## DUF1761-domain-containing protein (NCU08949) in Neurospora crassa

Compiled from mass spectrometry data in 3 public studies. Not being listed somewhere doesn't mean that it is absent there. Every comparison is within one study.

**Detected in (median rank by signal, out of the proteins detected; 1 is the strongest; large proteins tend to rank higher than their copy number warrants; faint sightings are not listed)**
conidia: rank 430 of 3600 (1 study)
mycelium: rank 1100 of 3600 (1 study)
cultured cells: rank 1200 of 3200 (2 studies, 810 to 1500)